NEB (Nebulin), Homo sapiens

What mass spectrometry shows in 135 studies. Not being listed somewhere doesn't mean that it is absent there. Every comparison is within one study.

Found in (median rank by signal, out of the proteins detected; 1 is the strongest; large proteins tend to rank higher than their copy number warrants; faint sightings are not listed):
- skeletal muscle fibers  no. 23 of 2200 (7 studies, 4 to 130)
- muscle-tendon tissue  no. 39 of 3000 (1 study)
- soleus muscle  no. 52 of 4700 (2 studies, 46 to 58)
- type 2 skeletal muscle fibers  no. 40 of 1900 (1 study)
- skeletal muscle  no. 42 of 2000 (16 studies, middle half 24 to 56)
- type 1 skeletal muscle fibers  no. 46 of 1900 (1 study)
- midbrain organoids  no. 170 of 6300 (1 study)
- skeletal muscle interstitial fluid  no. 47 of 380 (1 study)
- pelvis bone marrow  no. 340 of 5500 (1 study)
- myotubes  no. 430 of 3700 (2 studies, 340 to 520)
- NCI-H292 cells  no. 610 of 6000 (1 study)
- right atrial appendage  no. 530 of 3900 (1 study)
- IMR-32 cells  no. 480 of 3200 (1 study)
- nucleus pulposus  no. 250 of 830 (1 study)
- vertebra bone marrow  no. 640 of 5400 (1 study)
- NP/inner annulus fibrosus  no. 290 of 990 (1 study)
- inner annulus fibrosus  no. 300 of 970 (1 study)
- oral squamous cell carcinoma  no. 660 of 4600 (1 study)
- nasal secretions  no. 440 of 1400 (1 study)
- outer annulus fibrosus  no. 470 of 1500 (1 study)
- anus  no. 620 of 2600 (1 study)
- hippocampal graft (Homo sapiens with Mus musculus)  no. 1100 of 7600 (1 study)
- blood serum  no. 320 of 520 (1 study)
- skull bone marrow  no. 950 of 4300 (1 study)
- lymph node  no. 880 of 2000 (1 study)
- pelvis  no. 1500 of 5400 (1 study)
- skull  no. 1400 of 5100 (1 study)
- pheochromocytoma cells  no. 1200 of 3600 (1 study)
- thyroid  no. 940 of 2000 (2 studies, 360 to 1500)
- AC16 cells (Homo sapiens with Severe acute respiratory syndrome coronavirus 2)  no. 1400 of 4400 (1 study)
- liver microtissues  no. 780 of 1300 (1 study)
- dorsolateral prefrontal cortex  no. 1100 of 2800 (1 study)
- IMR-90 cells  no. 1900 of 7500 (1 study)
- MO3.13 cells  no. 1300 of 3200 (1 study)
- colon organoids  no. 1900 of 6800 (1 study)
- COR-L24 cells  no. 2200 of 8500 (1 study)
- esophagus  no. 1400 of 3400 (1 study)
- interventricular septum  no. 1800 of 5400 (1 study)
- tonsil  no. 1200 of 2200 (1 study)
- pluripotent stem cell-derived neurons  no. 1700 of 4100 (1 study)
- iPSC-derived cardiac cells  no. 2200 of 6800 (1 study)
- prostate cancer cells  no. 1800 of 4500 (2 studies, 730 to 2900)
- CD8+ T cells  no. 1500 of 2900 (1 study)
- rectal cancer  no. 1800 of 4000 (1 study)
- GP2d cells  no. 2400 of 6700 (1 study)
- meninges  no. 1600 of 3100 (1 study)
- urothelial cells (Homo sapiens with BK polyomavirus)  no. 2500 of 7500 (1 study)
- RPE-1 cells  no. 2200 of 4600 (1 study)
- urothelial cells  no. 2800 of 7500 (1 study)
- kidney tubules  no. 2400 of 5000 (1 study)
- induced neurons  no. 2300 of 4600 (2 studies, 1800 to 2800)
- cerebral organoids  no. 2300 of 4400 (4 studies, 780 to 4200)
- hCMEC/D3 cells  no. 2000 of 3200 (1 study)
- liver  no. 2700 of 5300 (5 studies, 1500 to 4200)
- 22Rv1 cells  no. 2600 of 5100 (2 studies, 1700 to 3600)
- head and neck squamous cell carcinoma tumor  no. 3600 of 9200 (1 study)
- placental villi (Homo sapiens with Zika virus)  no. 2200 of 3200 (1 study)
- liver sinusoidal endothelial cells  no. 3200 of 6800 (1 study)
- MDA-MB-231 cells  no. 2800 of 5200 (4 studies, 2300 to 4000)
- iPSC-derived myoblasts  no. 2900 of 5700 (1 study)
- T-REx-293 cells  no. 2800 of 5200 (1 study)
- AsPC-1 cells  no. 2500 of 4000 (1 study)
- Hs 578T cells  no. 3000 of 5500 (1 study)
- brain  no. 2500 of 3800 (1 study)
- melanoma  no. 3500 of 7300 (1 study)
- HBEC3-KT cells  no. 2800 of 4600 (1 study)
- A2780 cells  no. 3600 of 7300 (1 study)
- metastatic pancreatic ductal adenocarcinoma tumor  no. 3600 of 7000 (1 study)
- HepG2 cells  no. 3600 of 6700 (2 studies, 2700 to 4500)
- Caco-2 cells (Homo sapiens with Severe acute respiratory syndrome coronavirus 2)  no. 3100 of 4900 (1 study)
- SH-SY5Y cells  no. 3900 of 7600 (4 studies, 720 to 5800)
- blood neutrophils  no. 3200 of 5000 (1 study)
- Ewing sarcoma xenograft tumors (Homo sapiens with Mus musculus)  no. 3400 of 5600 (1 study)
- THP-1 macrophages  no. 3500 of 5600 (1 study)
- vertebra  no. 3600 of 5700 (1 study)
- mesenchymal stem cells  no. 3700 of 6300 (1 study)
- cultured cancer cells  no. 4300 of 8300 (1 study)
- embryoid bodies  no. 4500 of 9000 (1 study)
- AML cells  no. 3900 of 6600 (1 study)
- medulloblastoma  no. 4000 of 7200 (1 study)
- PNT1A cells  no. 3500 of 5300 (1 study)
- heart left ventricle  no. 3600 of 5500 (3 studies, 420 to 4200)
- embryonic stem cells  no. 4600 of 9000 (1 study)
- stem cell-derived cerebral organoids  no. 3600 of 5600 (1 study)
- renal proximal tubular epithelial cells  no. 4300 of 7500 (1 study)
- PANC-1 cells  no. 4000 of 6600 (3 studies, 1100 to 4100)
- hepatic stellate cells  no. 4000 of 6400 (1 study)
- renal proximal tubular epithelial cells (Homo sapiens with BK polyomavirus)  no. 4400 of 7500 (1 study)
- foreskin fibroblasts  no. 4900 of 9000 (1 study)
- A549 cells  no. 4300 of 6800 (2 studies, 3700 to 4800)
- A549 cells (Homo sapiens with Severe acute respiratory syndrome coronavirus 2)  no. 4000 of 6000 (2 studies, 2900 to 5100)
- T-ALL cells  no. 4500 of 7500 (1 study)
- OCI-Ly1 cells  no. 4800 of 7900 (1 study)
- induced pluripotent stem cells  no. 5000 of 7800 (3 studies, 1200 to 6000)
- SW620 cells  no. 5100 of 7900 (1 study)
- valve interstitial cells  no. 5100 of 7600 (1 study)
- Mast97 cells  no. 5600 of 8700 (1 study)
- SW480 cells  no. 5600 of 8500 (2 studies, 5100 to 6200)
- lymphoma cell lines  no. 5900 of 9100 (1 study)

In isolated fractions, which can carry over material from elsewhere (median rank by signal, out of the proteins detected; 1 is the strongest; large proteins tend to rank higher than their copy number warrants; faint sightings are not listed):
- skeletal muscle, mitochondria-enriched fraction  no. 12 of 1100 (1 study)
- blood plasma, perchloric acid-soluble fraction  no. 130 of 660 (1 study)
- HEK293 cells, nucleoplasm  no. 370 of 4000 (1 study)
- MRC-5 cells, membranes  no. 190 of 870 (1 study)
- 3D bone model, culture medium  no. 600 of 2300 (1 study)
- Jurkat cells, extracellular vesicles  no. 1200 of 4600 (1 study)

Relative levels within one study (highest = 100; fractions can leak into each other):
- COR-L24 cells 100, SU.86.86 cells 8, TT cells 4

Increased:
- testosterone, follistatin and myokine cocktail combined vs untreated [human embryonic stem cell-derived skeletal muscle myotubes (GENEA016 line) differentiated in culture]: 2.5-fold (n=3)
- follistatin vs untreated [human embryonic stem cell-derived skeletal muscle myotubes (GENEA016 line) differentiated in culture]: 2.9-fold (n=3)
- narciclasine (24 h) vs DMSO [human HMC3 microglial cells]: 1.8-fold (n=3)
- Torin2 (24 h) vs DMSO [human HMC3 microglial cells]: 1.7-fold (n=3)
- miR-940 overexpression vs control pre-miR transfection [human HT-1080 fibrosarcoma cells]: 1.6-fold (n=4)
- day 7 of differentiation vs day 0 iPSCs [human Ff-I01 iPSCs differentiated into hepatocyte-like cells in 2D culture]: 5.9-fold (n=3)
- day 9 of differentiation vs day 0 iPSCs [human Ff-I01 iPSCs differentiated into hepatocyte-like cells in 2D culture]: 11-fold (n=3)
- day 11 of differentiation vs day 0 iPSCs [human Ff-I01 iPSCs differentiated into hepatocyte-like cells in 2D culture]: 12-fold (n=3)
- day 13 of differentiation vs day 0 iPSCs [human Ff-I01 iPSCs differentiated into hepatocyte-like cells in 2D culture]: 11-fold (n=3); this study has 2 more such comparisons
- differentiation day 2 (48 h) vs proliferating myoblasts (day -1) [immortalized human KM155C25 skeletal muscle satellite cells]: 1.7-fold (n=3)
- differentiation day 3 (72 h) vs proliferating myoblasts (day -1) [immortalized human KM155C25 skeletal muscle satellite cells]: 3.8-fold (n=3)
- differentiation day 4 (96 h) vs proliferating myoblasts (day -1) [immortalized human KM155C25 skeletal muscle satellite cells]: 5.4-fold (n=3)
- long-term estrogen deprivation vs parental regular medium [human MCF7 breast cancer cells]: 1.7-fold (n=3)
- PMA (96 h) vs untreated [human MO3.13 oligodendroglial cell line]: 4.3-fold (n=3)
- PMA vs untreated [human MO3.13 oligodendroglial cell line]: 13-fold (n=3)

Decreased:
- term vs second trimester gestation [extracellular vesicles isolated from human amniotic fluid]: 2.3-fold (n=6)
- 9 days of differentiation vs undifferentiated iPSCs [human iPSC-derived NGN2-induced glial-free excitatory neurons (igNeurons) differentiated from iPSCs]: 1.8-fold (n=3)
- day 40 neurons vs undifferentiated iPSCs [human iPSC-derived NGN2-induced glial-free excitatory neurons (igNeurons) differentiated from iPSCs]: 2.1-fold (n=3)
- iPSC 201B7 vs parental dermal fibroblasts [human induced pluripotent stem cells 201B7 vs human dermal fibroblasts HDF1388 in culture]: 14-fold (n=3)

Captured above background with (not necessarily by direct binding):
- 2'MOE phosphorothioate SSO pull-down vs beads alone [streptavidin bead pull-downs from lysates of differentiated human KM571 muscle cells]: 3.5-fold (n=3)
- tcDNA phosphorothioate SSO pull-down vs beads alone [streptavidin bead pull-downs from lysates of differentiated human KM571 muscle cells]: 5.3-fold (n=3)
- tcDNA TSB-C1 pull-down vs beads alone [streptavidin bead pull-downs from lysates of differentiated human KM571 muscle cells]: 5.5-fold (n=3)
- tcDNA TSB-T3 pull-down vs beads alone [streptavidin bead pull-downs from lysates of differentiated human KM571 muscle cells]: 5.4-fold (n=3)
- BirA*-PHF21A pull-down vs BirA*-NLS [streptavidin pull-downs from human HEK293T cells transiently expressing BirA* fusion proteins]: quantified only in PHF21A bait (n=3)

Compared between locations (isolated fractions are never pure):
- late vs early endosomes, infected without amphotericin B [Homo sapiens A549 cells]: 3.5-fold higher (n=3)
- PC3 vs 22RV1 cells, both vehicle controls in full medium [Homo sapiens]: quantified only in 22RV1 control (n=2)

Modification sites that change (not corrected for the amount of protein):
- K7999 acetylation (P20929): KANSL2 knockout vs wild type [human JJN3 multiple myeloma cells]: 1.5-fold lower (n=4)